## Rattus norvegicus Transcription initiation factor TFIID subunit 9 (Taf9)

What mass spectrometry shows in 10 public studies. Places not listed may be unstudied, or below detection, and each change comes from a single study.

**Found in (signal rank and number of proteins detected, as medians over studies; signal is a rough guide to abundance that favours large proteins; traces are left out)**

- spermatocytes	#1300 of 4300 (1 study)
- cardiomyocytes	#1600 of 4000 (1 study)
- spermatids	#1800 of 4200 (1 study)
- testis	#1800 of 3000 (4 studies, 1600 to 2700)
- heart primordium	#3100 of 7200 (1 study)
- INS-1E cells	#4100 of 10000 (1 study)
- primitive heart tube	#3600 of 7100 (1 study)
- Sertoli cells	#3000 of 4400 (1 study)
- bone marrow mesenchymal stromal cells	#4600 of 7300 (1 study)

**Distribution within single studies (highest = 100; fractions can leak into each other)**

- fractions of INS-1E cells: membranes 100, whole 70, nucleus 51, cytoplasm 41

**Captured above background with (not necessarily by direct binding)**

- AKAP2 immunoprecipitation vs control IgG — anti-AKAP2 immunoprecipitations from primary rat cardiac fibroblasts — quantified only in AKAP2 IP (n=3)

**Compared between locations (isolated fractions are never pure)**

- cytoplasm vs total lysate — Rattus norvegicus INS-1E cells — 2.2-fold lower (n=3)
- testis vs kidney — Rattus norvegicus — 3.8-fold higher (n=4)